Danio rerio trim25 (RING-type E3 ubiquitin transferase)

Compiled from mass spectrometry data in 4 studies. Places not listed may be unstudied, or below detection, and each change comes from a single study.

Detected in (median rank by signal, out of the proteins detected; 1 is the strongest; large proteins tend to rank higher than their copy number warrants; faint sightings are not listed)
- PAC2 cells	#2000 of 6400 (1 study)
- ventricle	#1900 of 5000 (1 study)
- atrium	#2100 of 5300 (1 study)
- liver	#2300 of 5200 (1 study)
- sperm	#2800 of 4700 (1 study)

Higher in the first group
- day 28 (late stationary phase) vs day 4 (early exponential phase) — zebrafish PAC2 embryonic cell line cultured cells — 1.7-fold (n=3)